Prickle2 Prickle planar cell polarity protein 2 in Rattus norvegicus [F1M0J7]

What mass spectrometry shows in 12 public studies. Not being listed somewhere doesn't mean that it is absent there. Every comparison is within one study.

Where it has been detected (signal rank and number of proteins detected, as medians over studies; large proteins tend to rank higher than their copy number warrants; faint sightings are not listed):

* hippocampus | #1700 of 5200 (6 studies, 1200 to 2600)
* neocortex | #1700 of 3300 (1 study)
* medial prefrontal cortex | #2200 of 4500 (1 study)
* cortical neurons | #2400 of 4700 (1 study)
* medial amygdala | #2400 of 4500 (1 study)
* frontal cortex | #2800 of 5800 (2 studies, 2600 to 3100)

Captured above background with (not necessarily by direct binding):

* wild-type 14-3-3 pull-down vs K49E mutant 14-3-3 pull-down, both with vehicle, in GST-14-3-3 epsilon pull-downs from cortical neuron lysate of embryonic rats: quantified only in WT vehicle (n=3)